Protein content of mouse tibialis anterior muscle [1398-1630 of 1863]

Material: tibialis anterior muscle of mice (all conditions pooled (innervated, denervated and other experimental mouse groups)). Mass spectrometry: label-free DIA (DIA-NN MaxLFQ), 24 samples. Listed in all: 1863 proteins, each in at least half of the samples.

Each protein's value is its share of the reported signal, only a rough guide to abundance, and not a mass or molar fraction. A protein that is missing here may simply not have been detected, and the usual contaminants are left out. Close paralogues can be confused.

Atp5f1e (ATP synthase F(1) complex subunit epsilon, mitochondrial) [P56382]: 16 ppm, detected in 19 of 24; Msrb2 (Methionine-R-sulfoxide reductase B2, mitochondrial) [Q78J03]: 16 ppm, detected in 23 of 24; Sec23ip (SEC23-interacting protein) [Q6NZC7]: 16 ppm, detected in 22 of 24; Uchl5 (Ubiquitin carboxyl-terminal hydrolase isozyme L5) [Q9WUP7]: 16 ppm; Itih4 (Inter alpha-trypsin inhibitor, heavy chain 4) [A6X935]: 16 ppm; Sorbs1 (Sorbin and SH3 domain-containing protein 1) [Q62417]: 16 ppm, detected in 23 of 24; Ccdc134 (Coiled-coil domain-containing protein 134) [Q8C7V8]: 16 ppm, detected in 19 of 24; Gcn1 (Stalled ribosome sensor GCN1) [E9PVA8]: 16 ppm; Epb41l2 (Band 4.1-like protein 2) [O70318]: 16 ppm, detected in 23 of 24; Mcat (Malonyl-CoA-acyl carrier protein transacylase, mitochondrial) [Q8R3F5]: 16 ppm; Tom1l2 (TOM1-like protein 2) [Q5SRX1]: 16 ppm, detected in 22 of 24.
Lmod3 (Leiomodin-3) [E9QA62]: 16 ppm; Ccdc127 (Coiled-coil domain-containing protein 127) [Q3TC33]: 16 ppm, detected in 22 of 24; Bcap29 (B-cell receptor-associated protein 29) [Q61334]: 15 ppm; Rpl22 (Large ribosomal subunit protein eL22) [P67984]: 15 ppm, detected in 17 of 24; Cttn (Src substrate cortactin) [Q60598]: 15 ppm, detected in 16 of 24; Rps2 (Small ribosomal subunit protein uS5) [P25444]: 15 ppm; Farsa (Phenylalanine--tRNA ligase alpha subunit) [Q8C0C7]: 15 ppm; Lgalsl (Galectin-related protein) [Q8VED9]: 15 ppm; Hypk (Huntingtin-interacting protein K) [Q9CR41]: 15 ppm, detected in 23 of 24; Mrpl39 (Large ribosomal subunit protein mL39) [Q9JKF7]: 15 ppm; Kyat3 (Kynurenine--oxoglutarate transaminase 3) [Q71RI9]: 15 ppm.
Pdk1 ([Pyruvate dehydrogenase (acetyl-transferring)] kinase isozyme 1, mitochondrial) [Q8BFP9]: 15 ppm; Gfm1 (Elongation factor G, mitochondrial) [Q8K0D5]: 15 ppm; Ppp1r2 (Protein phosphatase inhibitor 2) [Q9DCL8]: 15 ppm, detected in 23 of 24; Palld (Palladin) [Q9ET54]: 15 ppm, detected in 18 of 24; Snx3 (Sorting nexin-3) [O70492]: 15 ppm; Sacm1l (Phosphatidylinositol-3-phosphatase SAC1) [Q9EP69]: 15 ppm, detected in 22 of 24; Serpind1 (Heparin cofactor 2) [P49182]: 15 ppm; Etf1 (Eukaryotic peptide chain release factor subunit 1) [Q8BWY3]: 15 ppm, detected in 22 of 24; Fhod1 (FH1/FH2 domain-containing protein 1) [Q6P9Q4]: 15 ppm, detected in 17 of 24; Reep5 (Receptor expression-enhancing protein 5) [Q60870]: 15 ppm, detected in 23 of 24; Atp2a2 (Sarcoplasmic/endoplasmic reticulum calcium ATPase 2) [O55143]: 15 ppm, detected in 21 of 24.
Rtcb (RNA-splicing ligase RtcB homolog) [Q99LF4]: 15 ppm, detected in 23 of 24; Parvb (Beta-parvin) [Q9ES46]: 15 ppm, detected in 20 of 24; Ube2o ((E3-independent) E2 ubiquitin-conjugating enzyme UBE2O) [Q6ZPJ3]: 15 ppm; Tnmd (Tenomodulin) [Q9EP64]: 15 ppm, detected in 22 of 24; Ppp1r27 (Protein phosphatase 1 regulatory subunit 27) [Q9D119]: 15 ppm, detected in 13 of 24; Prkcq (Protein kinase C theta type) [Q02111]: 15 ppm; Niban1 (Protein Niban 1) [Q3UW53]: 14 ppm; Uqcr11 (Cytochrome b-c1 complex subunit 10) [Q9CPX8]: 14 ppm, detected in 16 of 24; Inmt (Indolethylamine N-methyltransferase) [P40936]: 14 ppm, detected in 17 of 24; Tbc1d1 (TBC1 domain family member 1) [Q60949]: 14 ppm; Mybbp1a (Myb-binding protein 1A) [Q7TPV4]: 14 ppm, detected in 20 of 24.
Lman2 (Vesicular integral-membrane protein VIP36) [Q9DBH5]: 14 ppm, detected in 23 of 24; Dap3 (Small ribosomal subunit protein mS29) [Q9ER88]: 14 ppm; Edf1 (Endothelial differentiation-related factor 1) [Q9JMG1]: 14 ppm; Set (Protein SET) [Q9EQU5]: 14 ppm, detected in 14 of 24; Slc3a2 (Amino acid transporter heavy chain SLC3A2) [P10852]: 14 ppm, detected in 17 of 24; Tsg101 (Tumor susceptibility gene 101 protein) [Q61187]: 14 ppm, detected in 22 of 24; Snrpd1 (Small nuclear ribonucleoprotein Sm D1) [P62315]: 14 ppm, detected in 15 of 24; Pcbp1 (Poly(rC)-binding protein 1) [P60335]: 14 ppm, detected in 22 of 24; Anxa1 (Annexin A1) [P10107]: 14 ppm; Scrn2 (Secernin-2) [Q8VCA8]: 14 ppm, detected in 21 of 24; Ppp3r1 (Calcineurin subunit B type 1) [Q63810]: 14 ppm.
Psmd5 (26S proteasome non-ATPase regulatory subunit 5) [Q8BJY1]: 14 ppm; Cyb5r3 (NADH-cytochrome b5 reductase 3) [Q9DCN2]: 14 ppm, detected in 22 of 24; Upf1 (Regulator of nonsense transcripts 1) [Q9EPU0]: 14 ppm; Fbxo40 (F-box only protein 40) [P62932]: 14 ppm; Clint1 (Clathrin interactor 1) [Q99KN9]: 14 ppm; Igfbp5 (Insulin-like growth factor-binding protein 5) [Q07079]: 14 ppm, detected in 14 of 24; Xdh (Xanthine dehydrogenase/oxidase) [Q00519]: 14 ppm, detected in 21 of 24; Epb41 (Protein 4.1) [P48193]: 14 ppm; Rab12 (Ras-related protein Rab-12) [P35283]: 14 ppm; Eif4g2 (Eukaryotic translation initiation factor 4 gamma 2) [Q62448]: 14 ppm; Txlnb (Beta-taxilin) [Q8VBT1]: 14 ppm, detected in 20 of 24.
Rcsd1 (CapZ-interacting protein) [Q3UZA1]: 14 ppm, detected in 20 of 24; Pea15 (Astrocytic phosphoprotein PEA-15) [Q62048]: 14 ppm; Rad23a (UV excision repair protein RAD23 homolog A) [P54726]: 14 ppm; Nudt4 (Diphosphoinositol polyphosphate phosphohydrolase 2) [Q8R2U6]: 14 ppm; Rnf123 (E3 ubiquitin-protein ligase RNF123) [Q5XPI3]: 13 ppm; Rabggta (Geranylgeranyl transferase type-2 subunit alpha) [Q9JHK4]: 13 ppm; Rmdn1 (Regulator of microtubule dynamics protein 1) [Q9DCV4]: 13 ppm; Pter (N-acetyltaurine hydrolase) [Q60866]: 13 ppm, detected in 23 of 24; Ubl4a (Ubiquitin-like protein 4A) [P21126]: 13 ppm, detected in 13 of 24; Ube2v1 (Ubiquitin-conjugating enzyme E2 variant 1) [Q9CZY3]: 13 ppm, detected in 19 of 24; Fubp1 (Far upstream element-binding protein 1) [Q91WJ8]: 13 ppm, detected in 23 of 24.
Vps26a (Vacuolar protein sorting-associated protein 26A) [P40336]: 13 ppm; Arpc5l (Actin-related protein 2/3 complex subunit 5-like protein) [Q9D898]: 13 ppm, detected in 22 of 24; Tmem43 (Transmembrane protein 43) [Q9DBS1]: 13 ppm, detected in 21 of 24; Atp5if1 (ATPase inhibitor, mitochondrial) [O35143]: 13 ppm; Cfi (Complement factor I) [Q61129]: 13 ppm, detected in 19 of 24; Ca1 (Carbonic anhydrase 1) [P13634]: 13 ppm, detected in 23 of 24; Septin11 (Septin-11) [Q8C1B7]: 13 ppm, detected in 21 of 24; Nexn (Nexilin) [Q7TPW1]: 13 ppm; Serpinf2 (Alpha-2-antiplasmin) [Q61247]: 13 ppm; Copa (Coatomer subunit alpha) [Q8CIE6]: 13 ppm; Rheb (GTP-binding protein Rheb) [Q921J2]: 13 ppm.
Tmx4 (Thioredoxin-related transmembrane protein 4) [Q8C0L0]: 13 ppm, detected in 23 of 24; Sec13 (Protein SEC13 homolog) [Q9D1M0]: 13 ppm, detected in 18 of 24; Setd7 (Histone-lysine N-methyltransferase SETD7) [Q8VHL1]: 13 ppm, detected in 23 of 24; Pdia6 (Protein disulfide-isomerase A6) [Q922R8]: 13 ppm; Txndc5 (Thioredoxin domain-containing protein 5) [Q91W90]: 13 ppm; Fn1 (Fibronectin) [P11276]: 13 ppm, detected in 23 of 24; Arl3 (ADP-ribosylation factor-like protein 3) [Q9WUL7]: 13 ppm; Hnrnph2 (Heterogeneous nuclear ribonucleoprotein H2) [P70333]: 13 ppm, detected in 18 of 24; Lama5 (Laminin subunit alpha-5) [Q61001]: 13 ppm, detected in 18 of 24; Ube2z (Ubiquitin-conjugating enzyme E2 Z) [Q3UE37]: 13 ppm, detected in 17 of 24; Vat1 (Synaptic vesicle membrane protein VAT-1 homolog) [Q62465]: 13 ppm, detected in 23 of 24.
Ube2b (Ubiquitin-conjugating enzyme E2 B) [P63147]: 13 ppm; Eftud2 (116 kDa U5 small nuclear ribonucleoprotein component) [O08810]: 13 ppm; S100a6 (Protein S100-A6) [P14069]: 13 ppm, detected in 21 of 24; Gphn (Gephyrin) [Q8BUV3]: 13 ppm; Sorbs3 (Vinexin) [Q9R1Z8]: 13 ppm, detected in 23 of 24; Arpc4 (Actin-related protein 2/3 complex subunit 4) [P59999]: 13 ppm, detected in 23 of 24; Vtn (Vitronectin) [P29788]: 13 ppm, detected in 18 of 24; Rbmxl1 (RNA binding motif protein, X-linked-like-1) [Q91VM5]: 13 ppm, detected in 18 of 24; Cutc (Copper homeostasis protein cutC homolog) [Q9D8X1]: 13 ppm; Ruvbl2 (RuvB-like 2) [Q9WTM5]: 13 ppm; Sumo1 (Small ubiquitin-related modifier 1) [P63166]: 13 ppm, detected in 17 of 24.
Ace (Angiotensin-converting enzyme) [P09470]: 13 ppm; Ube2g1 (Ubiquitin-conjugating enzyme E2 G1) [P62254]: 13 ppm, detected in 18 of 24; Nudt9 (ADP-ribose pyrophosphatase, mitochondrial) [Q8BVU5]: 13 ppm, detected in 23 of 24; Lcp1 (Plastin-2) [Q61233]: 13 ppm, detected in 15 of 24; Sod3 (Extracellular superoxide dismutase [Cu-Zn]) [O09164]: 13 ppm, detected in 20 of 24; Ndrg1 (Protein NDRG1) [Q62433]: 12 ppm, detected in 21 of 24; Rpl34 (Large ribosomal subunit protein eL34) [Q9D1R9]: 12 ppm; Spcs2 (Signal peptidase complex subunit 2) [Q9CYN2]: 12 ppm, detected in 12 of 24; F12 (Coagulation factor XII) [Q80YC5]: 12 ppm, detected in 18 of 24; Arpc1b (Actin-related protein 2/3 complex subunit 1B) [Q9WV32]: 12 ppm, detected in 22 of 24; Cp (Ceruloplasmin) [Q61147]: 12 ppm.
Mfn1 (Mitofusin-1) [Q811U4]: 12 ppm; Elavl1 (ELAV-like protein 1) [P70372]: 12 ppm, detected in 23 of 24; Copb1 (Coatomer subunit beta) [Q9JIF7]: 12 ppm, detected in 23 of 24; Mapk3 (Mitogen-activated protein kinase 3) [Q63844]: 12 ppm; Bag6 (Large proline-rich protein BAG6) [Q9Z1R2]: 12 ppm, detected in 21 of 24; Itgb1bp2 (Integrin beta-1-binding protein 2) [Q9R000]: 12 ppm, detected in 17 of 24; Ecsit (Evolutionarily conserved signaling intermediate in Toll pathway, mitochondrial) [Q9QZH6]: 12 ppm; Osbp (Oxysterol-binding protein 1) [Q3B7Z2]: 12 ppm; Matr3 (Matrin-3) [Q8K310]: 12 ppm, detected in 21 of 24; Aup1 (Lipid droplet-regulating VLDL assembly factor AUP1) [P70295]: 12 ppm, detected in 15 of 24; Ighv1-62-3/Ighv1-72 (Ig heavy chain V region 186-1) [P01753]: 12 ppm, detected in 13 of 24.
Ptbp1 (Polypyrimidine tract-binding protein 1) [P17225]: 12 ppm, detected in 22 of 24; Rpl19 (Large ribosomal subunit protein eL19) [P84099]: 12 ppm; Mrpl1 (Large ribosomal subunit protein uL1m) [Q99N96]: 12 ppm; Lars1 (Leucine--tRNA ligase, cytoplasmic) [Q8BMJ2]: 11 ppm; Pkia (cAMP-dependent protein kinase inhibitor alpha) [P63248]: 11 ppm, detected in 21 of 24; P01631 (Ig kappa chain V-II region 26-10): 11 ppm, detected in 14 of 24; Myh14 (Myosin-14) [Q6URW6]: 11 ppm, detected in 23 of 24; Pitrm1 (Presequence protease, mitochondrial) [Q8K411]: 11 ppm, detected in 21 of 24; Cfb (Complement factor B) [P04186]: 11 ppm; Rbbp9 (Serine hydrolase RBBP9) [O88851]: 11 ppm, detected in 20 of 24; Nsf (Vesicle-fusing ATPase) [P46460]: 11 ppm, detected in 23 of 24.
Eif1 (Eukaryotic translation initiation factor 1) [P48024]: 11 ppm, detected in 23 of 24; Acly (ATP-citrate synthase) [Q91V92]: 11 ppm, detected in 17 of 24; Ipo7 (Importin-7) [Q9EPL8]: 11 ppm; Scarb2 (Lysosome membrane protein 2) [O35114]: 11 ppm, detected in 18 of 24; Sorbs2 (Sorbin and SH3 domain-containing protein 2) [Q3UTJ2]: 11 ppm; Mrps31 (Small ribosomal subunit protein mS31) [Q61733]: 11 ppm, detected in 18 of 24; Dhx9 (ATP-dependent RNA helicase A) [O70133]: 11 ppm; Trim16 (Tripartite motif-containing protein 16) [Q99PP9]: 11 ppm, detected in 18 of 24; Tars3 (Threonine--tRNA ligase 2, cytoplasmic) [Q8BLY2]: 11 ppm, detected in 23 of 24; Tacc2 (Transforming acidic coiled-coil-containing protein 2) [Q9JJG0]: 11 ppm, detected in 19 of 24; Copg1 (Coatomer subunit gamma-1) [Q9QZE5]: 11 ppm.
Uchl1 (Ubiquitin carboxyl-terminal hydrolase isozyme L1) [Q9R0P9]: 11 ppm, detected in 14 of 24; Wdr77 (Methylosome protein WDR77) [Q99J09]: 11 ppm, detected in 15 of 24; Crot (Peroxisomal carnitine O-octanoyltransferase) [Q9DC50]: 11 ppm, detected in 19 of 24; Snx5 (Sorting nexin-5) [Q9D8U8]: 11 ppm, detected in 22 of 24; Dst (Dystonin) [Q91ZU6]: 11 ppm; Gls (Glutaminase kidney isoform, mitochondrial) [D3Z7P3]: 10 ppm, detected in 22 of 24; Lrrc2 (Leucine-rich repeat-containing protein 2) [Q8VDB8]: 10 ppm, detected in 17 of 24; Camk2b (Calcium/calmodulin-dependent protein kinase type II subunit beta) [P28652]: 10 ppm; Thnsl2 (Threonine synthase-like 2) [Q80W22]: 10 ppm, detected in 21 of 24; Naa15 (N-alpha-acetyltransferase 15, NatA auxiliary subunit) [Q80UM3]: 10 ppm, detected in 22 of 24; Gmps (GMP synthase [glutamine-hydrolyzing]) [Q3THK7]: 10 ppm, detected in 23 of 24.
mt-Nd2 (NADH-ubiquinone oxidoreductase chain 2) [P03893]: 10 ppm; Rab1b (Ras-related protein Rab-1B) [Q9D1G1]: 10 ppm; Nudc (Nuclear migration protein nudC) [O35685]: 10 ppm, detected in 22 of 24; Dcun1d1 (DCN1-like protein 1) [Q9QZ73]: 10 ppm, detected in 22 of 24; Selenot (Thioredoxin reductase-like selenoprotein T) [P62342]: 10 ppm, detected in 19 of 24; Eif3l (Eukaryotic translation initiation factor 3 subunit L) [Q8QZY1]: 10 ppm, detected in 22 of 24; Eif5b (Eukaryotic translation initiation factor 5B) [Q05D44]: 10 ppm, detected in 21 of 24; Prpsap1 (Phosphoribosyl pyrophosphate synthase-associated protein 1) [Q9D0M1]: 10 ppm; Tpm4 (Tropomyosin alpha-4 chain) [Q6IRU2]: 10 ppm, detected in 23 of 24; Epm2a (Laforin) [Q9WUA5]: 10 ppm, detected in 22 of 24; Picalm (Phosphatidylinositol-binding clathrin assembly protein) [Q7M6Y3]: 10 ppm, detected in 16 of 24.
Fam98b (Protein FAM98B) [Q80VD1]: 10 ppm; Diaph1 (Protein diaphanous homolog 1) [O08808]: 9.9 ppm; Mup2 (Major urinary protein 2) [P11589]: 9.8 ppm, detected in 21 of 24; Atp6v1e1 (V-type proton ATPase subunit E 1) [P50518]: 9.8 ppm, detected in 17 of 24; Osbpl9 (Oxysterol-binding protein-related protein 9) [A2A8Z1]: 9.8 ppm; U2af1 (Splicing factor U2AF 35 kDa subunit) [Q9D883]: 9.7 ppm, detected in 23 of 24; Mrps6 (Small ribosomal subunit protein bS6m) [P58064]: 9.6 ppm, detected in 23 of 24; Gclc (Glutamate--cysteine ligase catalytic subunit) [P97494]: 9.5 ppm, detected in 17 of 24; H2-Q10 (H-2 class I histocompatibility antigen, Q10 alpha chain) [P01898]: 9.5 ppm; Clu (Clusterin) [Q06890]: 9.5 ppm, detected in 15 of 24; Mtx1 (Metaxin-1) [P47802]: 9.5 ppm.
Pdcl3 (Phosducin-like protein 3) [Q8BVF2]: 9.5 ppm; Coro1b (Coronin-1B) [Q9WUM3]: 9.5 ppm, detected in 16 of 24; Nop56 (Nucleolar protein 56) [Q9D6Z1]: 9.5 ppm; Mfap4 (Microfibril-associated glycoprotein 4) [Q9D1H9]: 9.4 ppm, detected in 17 of 24; Itga1 (Integrin alpha-1) [Q3V3R4]: 9.4 ppm, detected in 22 of 24; Slmap (Sarcolemmal membrane-associated protein) [Q3URD3]: 9.4 ppm, detected in 23 of 24; Perm1 (PGC-1 and ERR-induced regulator in muscle protein 1) [Q149B8]: 9.4 ppm; Naga (Alpha-N-acetylgalactosaminidase) [Q9QWR8]: 9.4 ppm; Sumo2 (Small ubiquitin-related modifier 2) [P61957]: 9.4 ppm, detected in 20 of 24; Mapre2 (Microtubule-associated protein RP/EB family member 2) [Q8R001]: 9.4 ppm; Dhx15 (ATP-dependent RNA helicase DHX15) [O35286]: 9.3 ppm.
Dpysl3 (Dihydropyrimidinase-related protein 3) [Q62188]: 9.3 ppm, detected in 20 of 24; Prx (Periaxin) [O55103]: 9.3 ppm, detected in 18 of 24; Arpc3 (Actin-related protein 2/3 complex subunit 3) [Q9JM76]: 9.3 ppm, detected in 19 of 24; Rras2 (Ras-related protein R-Ras2) [P62071]: 9.3 ppm; Uso1 (General vesicular transport factor p115) [Q9Z1Z0]: 9.3 ppm; Rilpl1 (RILP-like protein 1) [Q9JJC6]: 9.2 ppm, detected in 23 of 24; Fkbp7 (Peptidyl-prolyl cis-trans isomerase FKBP7) [O54998]: 9.2 ppm, detected in 20 of 24; Serpinf1 (Pigment epithelium-derived factor) [P97298]: 9.2 ppm, detected in 13 of 24; Plin3 (Perilipin-3) [Q9DBG5]: 9.2 ppm, detected in 20 of 24; Eif3d (Eukaryotic translation initiation factor 3 subunit D) [O70194]: 9.2 ppm, detected in 21 of 24; Snrpd3 (Small nuclear ribonucleoprotein Sm D3) [P62320]: 9.2 ppm.
Nucb1 (Nucleobindin-1) [Q02819]: 9.2 ppm; Pitpnb (Phosphatidylinositol transfer protein beta isoform) [P53811]: 9.2 ppm; Eif2s2 (Eukaryotic translation initiation factor 2 subunit 2) [Q99L45]: 9.2 ppm, detected in 20 of 24; Hnrnpc (Heterogeneous nuclear ribonucleoproteins C1/C2) [Q9Z204]: 9.2 ppm, detected in 16 of 24; Rpl37a (Large ribosomal subunit protein eL43) [P61514]: 9.2 ppm; Pals2 (Protein PALS2) [Q9JLB0]: 9.1 ppm, detected in 22 of 24; Nos1 (Nitric oxide synthase 1) [Q9Z0J4]: 9.1 ppm, detected in 23 of 24; Lrp1 (Prolow-density lipoprotein receptor-related protein 1) [Q91ZX7]: 9 ppm, detected in 22 of 24; Tinagl1 (Tubulointerstitial nephritis antigen-like) [Q99JR5]: 9 ppm, detected in 22 of 24; Lypla2 (Acyl-protein thioesterase 2) [Q9WTL7]: 9 ppm, detected in 18 of 24; Grwd1 (Glutamate-rich WD repeat-containing protein 1) [Q810D6]: 9 ppm, detected in 18 of 24.
Cpe (Carboxypeptidase E) [Q00493]: 8.9 ppm; Ddah1 (N(G),N(G)-dimethylarginine dimethylaminohydrolase 1) [Q9CWS0]: 8.9 ppm, detected in 19 of 24; Eif3m (Eukaryotic translation initiation factor 3 subunit M) [Q99JX4]: 8.8 ppm, detected in 23 of 24; Cox17 (Cytochrome c oxidase copper chaperone) [P56394]: 8.8 ppm; Ablim2 (Actin-binding LIM protein 2) [Q8BL65]: 8.8 ppm, detected in 23 of 24; Larp1 (La-related protein 1) [Q6ZQ58]: 8.7 ppm; Cand1 (Cullin-associated NEDD8-dissociated protein 1) [Q6ZQ38]: 8.7 ppm; Stk38 (Serine/threonine-protein kinase 38) [Q91VJ4]: 8.7 ppm, detected in 13 of 24; Sae1 (SUMO-activating enzyme subunit 1) [Q9R1T2]: 8.7 ppm, detected in 22 of 24; Pgm2l1 (Glucose 1,6-bisphosphate synthase) [Q8CAA7]: 8.7 ppm; Gfus (GDP-L-fucose synthase) [P23591]: 8.6 ppm.
Huwe1 (E3 ubiquitin-protein ligase HUWE1) [Q7TMY8]: 8.6 ppm, detected in 22 of 24; Lnpep (Leucyl-cystinyl aminopeptidase) [Q8C129]: 8.5 ppm, detected in 15 of 24.